Gtpbp6 (Putative GTP-binding protein 6) in Rattus norvegicus

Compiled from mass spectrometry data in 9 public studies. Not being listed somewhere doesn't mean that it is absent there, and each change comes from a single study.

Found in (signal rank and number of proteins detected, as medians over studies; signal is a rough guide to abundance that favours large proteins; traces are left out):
- kidney  no. 3100 of 7600 (2 studies, 1200 to 5000)
- heart  no. 3000 of 6400 (3 studies, 2700 to 3500)
- heart left ventricle  no. 2200 of 3400 (1 study)
- liver  no. 3300 of 5300 (2 studies, 2100 to 4500)
- kidney tubules  no. 3500 of 5900 (1 study)
- right ventricle  no. 3400 of 5300 (1 study)
- INS-1E cells  no. 6000 of 10000 (1 study)

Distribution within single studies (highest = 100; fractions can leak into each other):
- fractions of INS-1E cells: membranes 100, whole 37, nucleus 33, cytoplasm 14

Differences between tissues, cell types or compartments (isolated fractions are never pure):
- membrane fraction vs total lysate — Rattus norvegicus INS-1E cells — 2.2x higher (n=3)
- right atrium vs right ventricle — heart tissue of rats — 2.2x lower (n=3)